LOC100799440 – Protein phosphatase 2A structural subunit, Glycine max [I1KIV5]

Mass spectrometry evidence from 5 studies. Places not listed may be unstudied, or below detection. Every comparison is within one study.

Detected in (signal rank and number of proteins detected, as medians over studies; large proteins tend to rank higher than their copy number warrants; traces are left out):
• radicle  rank 530 of 3100 (1 study)
• leaf  rank 1000 of 7200 (1 study)
• seed  rank 1100 of 3500 (1 study)
• root  rank 2000 of 5500 (1 study)
• alternative protein food  rank 1900 of 4300 (1 study)